NCU08133, Carbonic anhydrase, Neurospora crassa

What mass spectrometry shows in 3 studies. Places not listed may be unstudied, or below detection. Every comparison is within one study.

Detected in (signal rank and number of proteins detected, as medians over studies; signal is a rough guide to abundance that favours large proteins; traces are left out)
- conidia	no. 440 of 3600 (1 study)
- mycelium	no. 650 of 3600 (1 study)
- cultured cells	no. 700 of 3200 (2 studies, 580 to 830)